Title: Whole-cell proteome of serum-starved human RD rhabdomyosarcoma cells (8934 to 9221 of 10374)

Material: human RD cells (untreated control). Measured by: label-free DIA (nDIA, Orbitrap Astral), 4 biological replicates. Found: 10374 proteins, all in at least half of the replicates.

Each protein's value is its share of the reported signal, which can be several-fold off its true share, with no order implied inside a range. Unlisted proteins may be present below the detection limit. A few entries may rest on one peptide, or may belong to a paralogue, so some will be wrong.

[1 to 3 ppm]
AASDH Beta-alanine-activating enzyme
ABCG2 Broad substrate specificity ATP-binding cassette transporter ABCG2
ABLIM3 Actin-binding LIM protein 3
ACAP3 Arf-GAP with coiled-coil, ANK repeat and PH domain-containing protein 3
ADAM23 Disintegrin and metalloproteinase domain-containing protein 23
ADAMTS5 A disintegrin and metalloproteinase with thrombospondin motifs 5
ADAT2 tRNA-specific adenosine deaminase 2
ADIPOR1 Adiponectin receptor protein 1
ALG14 UDP-N-acetylglucosamine transferase subunit ALG14
ALX1 ALX homeobox protein 1
AMIGO1 Amphoterin-induced protein 1
ANKRD12 Ankyrin repeat domain-containing protein 12
ANKRD16 Ankyrin repeat domain-containing protein 16
ANO8 Anoctamin-8
APLF Aprataxin and PNK-like factor
ARL13B ADP-ribosylation factor-like protein 13B
ARMCX6 Protein ARMCX6
ARSJ Arylsulfatase J
ASB5 Ankyrin repeat and SOCS box protein 5
ATP6V0A4 V-type proton ATPase 116 kDa subunit a 4
ATXN7L2 Ataxin-7-like protein 2
AZI2 5-azacytidine-induced protein 2
B3GALNT2 UDP-GalNAc:beta-1,3-N-acetylgalactosaminyltransferase 2
B3GNT2 N-acetyllactosaminide beta-1,3-N-acetylglucosaminyltransferase 2
BBS5 BBSome complex member BBS5
BCLAF3 BCLAF1 and THRAP3 family member 3
BTG3 Protein BTG3
BTN3A2 Butyrophilin subfamily 3 member A2
C16orf87 UPF0547 protein C16orf87
C2CD3 C2 domain-containing protein 3
C2orf68 UPF0561 protein C2orf68
C4orf33 UPF0462 protein C4orf33
CAMKK1 Calcium/calmodulin-dependent protein kinase kinase 1
CARD10 Caspase recruitment domain-containing protein 10
CCNE1 G1/S-specific cyclin-E1
CCNI Cyclin-I
CDCA4 Cell division cycle-associated protein 4
CDCA7 Cell division cycle-associated protein 7
CDCA7L Cell division cycle-associated 7-like protein
CEP162 Centrosomal protein of 162 kDa
CEP164 Centrosomal protein of 164 kDa
CEP57 Centrosomal protein of 57 kDa
CEP95 Centrosomal protein of 95 kDa
CERK Ceramide kinase
CERS1 Ceramide synthase 1
CHFR E3 ubiquitin-protein ligase CHFR
CHRM3 Muscarinic acetylcholine receptor M3
CHRNB1 Acetylcholine receptor subunit beta
CIB1 Calcium and integrin-binding protein 1
CINP Cyclin-dependent kinase 2-interacting protein
CKLF Chemokine-like factor
CLEC2B C-type lectin domain family 2 member B
CLIP4 CAP-Gly domain-containing linker protein 4
CPED1 Cadherin-like and PC-esterase domain-containing protein 1
CRIM1 Cysteine-rich motor neuron 1 protein
CRPPA D-ribitol-5-phosphate cytidylyltransferase
CSRNP2 Cysteine/serine-rich nuclear protein 2
CTF1 Cardiotrophin-1
CYP2S1 Cytochrome P450 2S1
DAAM2 Disheveled-associated activator of morphogenesis 2
DESI2 Deubiquitinase DESI2
DGCR6L Protein DGCR6L
DNAL4 Dynein axonemal light chain 4
DNER Delta and Notch-like epidermal growth factor-related receptor
DUS4L tRNA-dihydrouridine(20a/20b) synthase [NAD(P)+]-like
DUSP22 Dual specificity protein phosphatase 22
DZANK1 Double zinc ribbon and ankyrin repeat-containing protein 1
EGFL7 Epidermal growth factor-like protein 7
ELF4 ETS-related transcription factor Elf-4
EPHA3 Ephrin type-A receptor 3
ERC2 ERC protein 2
ESCO1 N-acetyltransferase ESCO1
ETV4 ETS translocation variant 4
EYA1 Protein phosphatase EYA1
FAM83G Protein FAM83G
FANCE Fanconi anemia group E protein
FASTK Fas-activated serine/threonine kinase
FBH1 F-box DNA helicase 1
FBXL17 F-box/LRR-repeat protein 17
FBXO41 F-box only protein 41
FBXO46 F-box only protein 46
FERMT3 Fermitin family homolog 3
FKBP1B Peptidyl-prolyl cis-trans isomerase FKBP1B
FLI1 Friend leukemia integration 1 transcription factor
FOXM1 Forkhead box protein M1
FRS3 Fibroblast growth factor receptor substrate 3
FSD1L FSD1-like protein
FUNDC1 FUN14 domain-containing protein 1
FUZ Protein fuzzy homolog
GADL1 Acidic amino acid decarboxylase GADL1
GAS2L3 GAS2-like protein 3
GGNBP2 Gametogenetin-binding protein 2
GLYCTK Glycerate kinase
GMCL1 Germ cell-less protein-like 1
GNA14 Guanine nucleotide-binding protein subunit alpha-14
GNAZ Guanine nucleotide-binding protein G(z) subunit alpha
GNB5 Guanine nucleotide-binding protein subunit beta-5
GPATCH3 G patch domain-containing protein 3
GPR176 G-protein coupled receptor 176
GUCY1B1 Guanylate cyclase soluble subunit beta-1
H1-6 Histone H1t
HDX Highly divergent homeobox
HERPUD1 Homocysteine-responsive endoplasmic reticulum-resident ubiquitin-like domain member 1 protein
HERPUD2 Homocysteine-responsive endoplasmic reticulum-resident ubiquitin-like domain member 2 protein
HEXD Hexosaminidase D
HIVEP1 Zinc finger protein 40
HLX H2.0-like homeobox protein
HNRNPA1L2 Heterogeneous nuclear ribonucleoprotein A1-like 2
HOMEZ Homeobox and leucine zipper protein Homez
HOXA9 Homeobox protein Hox-A9
HOXB3 Homeobox protein Hox-B3
HOXD8 Homeobox protein Hox-D8
HSPA12B Heat shock 70 kDa protein 12B
HSPB7 Heat shock protein beta-7
HTRA3 Serine protease HTRA3
ID3 DNA-binding protein inhibitor ID-3
IDNK Probable gluconokinase
IER5 Immediate early response gene 5 protein
IFI27L2 Interferon alpha-inducible protein 27-like protein 2
IFNAR1 Interferon alpha/beta receptor 1
IGFBP5 Insulin-like growth factor-binding protein 5
IQCJ-SCHIP1 IQCJ-SCHIP1 readthrough transcript protein
ITPRIPL1 Inositol 1,4,5-trisphosphate receptor-interacting protein-like 1
JAKMIP2 Janus kinase and microtubule-interacting protein 2
JARID2 Protein Jumonji
KATNBL1 KATNB1-like protein 1
KATNIP Katanin-interacting protein
KCNN3 Small conductance calcium-activated potassium channel protein 3
KCTD21 BTB/POZ domain-containing protein KCTD21
KDM4D Lysine-specific demethylase 4D
KIAA0513 Uncharacterized protein KIAA0513
KIF26B Kinesin-like protein KIF26B
KLHL15 Kelch-like protein 15
LAPTM4A Lysosomal-associated transmembrane protein 4A
LDOC1 Protein LDOC1
LHX2 LIM/homeobox protein Lhx2
LMF1 Lipase maturation factor 1
LMOD3 Leiomodin-3
LRP12 Low-density lipoprotein receptor-related protein 12
LSM10 U7 snRNA-associated Sm-like protein LSm10
LTO1 Protein LTO1 homolog
LYRM1 LYR motif-containing protein 1
MAGEH1 Melanoma-associated antigen H1
MAMDC2 MAM domain-containing protein 2
MAP3K11 Mitogen-activated protein kinase kinase kinase 11
MARK4 MAP/microtubule affinity-regulating kinase 4
MFAP2 Microfibrillar-associated protein 2
MFSD12 Major facilitator superfamily domain-containing protein 12
MFSD14A Hippocampus abundant transcript 1 protein
MFSD14B Hippocampus abundant transcript-like protein 1
MFSD9 Major facilitator superfamily domain-containing protein 9
MKNK2 MAP kinase-interacting serine/threonine-protein kinase 2
MLLT6 Protein AF-17
MTTP Microsomal triglyceride transfer protein large subunit
MYO1D Unconventional myosin-Id
NAA60 N-alpha-acetyltransferase 60
NEU3 Sialidase-3
NEURL2 Neuralized-like protein 2
NID2 Nidogen-2
NIN Ninein
NPAS2 Neuronal PAS domain-containing protein 2
NPL N-acetylneuraminate lyase
NUAK1 NUAK family SNF1-like kinase 1
NUFIP1 FMR1-interacting protein NUFIP1
NXPE3 NXPE family member 3
NXT2 NTF2-related export protein 2
OSBPL7 Oxysterol-binding protein-related protein 7
P2RX4 P2X purinoceptor 4
PAIP2 Polyadenylate-binding protein-interacting protein 2
PAQR4 Progestin and adipoQ receptor family member 4
PCDHA4 Protocadherin alpha-4
PCDHB16 Protocadherin beta-16
PCDHB6 Protocadherin beta-6
PCGF5 Polycomb group RING finger protein 5
PDE4A 3',5'-cyclic-AMP phosphodiesterase 4A
PDGFRL Platelet-derived growth factor receptor-like protein
PGAP6 Post-GPI attachment to proteins factor 6
PGBD3 PiggyBac transposable element-derived protein 3
PHACTR2 Phosphatase and actin regulator 2
PIGH Phosphatidylinositol N-acetylglucosaminyltransferase subunit H
PJA1 E3 ubiquitin-protein ligase Praja-1
PLA2G4A Cytosolic phospholipase A2
PLAGL2 Zinc finger protein PLAGL2
PLCD4 1-phosphatidylinositol 4,5-bisphosphate phosphodiesterase delta-4
PLEKHM1 Pleckstrin homology domain-containing family M member 1
PLXNB1 Plexin-B1
POLD4 DNA polymerase delta subunit 4
POLL DNA polymerase lambda
POMT2 Protein O-mannosyl-transferase 2
POPDC1 Popeye domain-containing protein 1
PPM1D Protein phosphatase 1D
PRDM15 PR domain zinc finger protein 15
PRIMPOL DNA-directed primase/polymerase protein
PTTG1IP Pituitary tumor-transforming gene 1 protein-interacting protein
RASSF3 Ras association domain-containing protein 3
RCHY1 RING finger and CHY zinc finger domain-containing protein 1
RESF1 Retroelement silencing factor 1
RFXAP Regulatory factor X-associated protein
RGPD5 RANBP2-like and GRIP domain-containing protein 5/6
RNF138 E3 ubiquitin-protein ligase RNF138
RNF146 E3 ubiquitin-protein ligase RNF146
RNF187 E3 ubiquitin-protein ligase RNF187
RNF26 E3 ubiquitin-protein ligase RNF26
ROGDI Protein rogdi homolog
RPAIN RPA-interacting protein
RPUSD1 RNA pseudouridylate synthase domain-containing protein 1
RYR2 Ryanodine receptor 2
SAMD13 Sterile alpha motif domain-containing protein 13
SETD9 SET domain-containing protein 9
SHQ1 Protein SHQ1 homolog
SIRT7 NAD-dependent protein deacetylase sirtuin-7
SLC25A28 Mitoferrin-2
SLC25A37 Mitoferrin-1
SLC25A38 Mitochondrial glycine transporter
SLC26A11 Sodium-independent sulfate anion transporter
SLC2A8 Solute carrier family 2, facilitated glucose transporter member 8
SLC35A3 UDP-N-acetylglucosamine transporter
SLC35C2 Solute carrier family 35 member C2
SLC41A1 Solute carrier family 41 member 1
SLC66A2 Solute carrier family 66 member 2
SLC8A2 Sodium/calcium exchanger 2
SLC8B1 Mitochondrial sodium/calcium exchanger protein
SLITRK5 SLIT and NTRK-like protein 5
SLX4 Structure-specific endonuclease subunit SLX4
SMIM1 Small integral membrane protein 1
SMIM10L1 Small integral membrane protein 10-like protein 1
SMPD2 Sphingomyelin phosphodiesterase 2
SNAI2 Zinc finger protein SNAI2
SNRNP35 U11/U12 small nuclear ribonucleoprotein 35 kDa protein
SOS2 Son of sevenless homolog 2
SOX11 Transcription factor SOX-11
SPRYD3 SPRY domain-containing protein 3
SPTA1 Spectrin alpha chain, erythrocytic 1
ST3GAL1 CMP-N-acetylneuraminate-beta-galactosamide-alpha-2,3-sialyltransferase 1
ST6GALNAC4 Alpha-N-acetyl-neuraminyl-2,3-beta-galactosyl-1,3-N-acetyl-galactosaminide alpha-2,6-sialyltransferase
ST8SIA5 Alpha-2,8-sialyltransferase 8E
STK32C Serine/threonine-protein kinase 32C
STON2 Stonin-2
SYTL5 Synaptotagmin-like protein 5
TASP1 Threonine aspartase 1
TBC1D31 TBC1 domain family member 31
TBX18 T-box transcription factor TBX18
TCEAL8 Transcription elongation factor A protein-like 8
TEC Tyrosine-protein kinase Tec
TENT5A Terminal nucleotidyltransferase 5A
TGFB3 Transforming growth factor beta-3 proprotein
THSD4 Thrombospondin type-1 domain-containing protein 4
THUMPD2 U6 snRNA (guanine-N(2))-methyltransferase THUMPD2
TMCC3 Transmembrane and coiled-coil domain protein 3
TMEM147 BOS complex subunit TMEM147
TMEM164 Transmembrane protein 164
TMEM198 Transmembrane protein 198
TMEM231 Transmembrane protein 231
TMEM63C Osmosensitive cation channel TMEM63C
TOPORS E3 ubiquitin-protein ligase Topors
TOX2 TOX high mobility group box family member 2
TRAPPC6A Trafficking protein particle complex subunit 6A
TRIM23 E3 ubiquitin-protein ligase TRIM23
TRIM68 E3 ubiquitin-protein ligase TRIM68
TSPYL2 Testis-specific Y-encoded-like protein 2
TTC12 Tetratricopeptide repeat protein 12
UBXN2A UBX domain-containing protein 2A
UQCC4 Ubiquinol-cytochrome c reductase complex assembly factor 4
USP18 Ubl carboxyl-terminal hydrolase 18
USP30 Ubiquitin carboxyl-terminal hydrolase 30
VAX1 Ventral anterior homeobox 1
ZBED5 Zinc finger BED domain-containing protein 5
ZBTB17 Zinc finger and BTB domain-containing protein 17
ZBTB18 Zinc finger and BTB domain-containing protein 18
ZBTB3 Zinc finger and BTB domain-containing protein 3
ZBTB48 Zinc finger and BTB domain-containing protein 48
ZC3H10 Zinc finger CCCH domain-containing protein 10
ZDHHC12 Palmitoyltransferase ZDHHC12
ZDHHC14 Palmitoyltransferase ZDHHC14
ZFTA Zinc finger translocation-associated protein
ZMYND19 Zinc finger MYND domain-containing protein 19
ZNF142 Zinc finger protein 142
ZNF195 Zinc finger protein 195
ZNF28 Zinc finger protein 28
ZNF317 Zinc finger protein 317
ZNF425 Zinc finger protein 425
ZNF611 Zinc finger protein 611
ZNF655 Zinc finger protein 655
ZNF738 Zinc finger protein 738
ZNF771 Zinc finger protein 771
ZNF98 Zinc finger protein 98
ZNG1B Zinc-regulated GTPase metalloprotein activator 1B
ZSWIM9 Uncharacterized protein ZSWIM9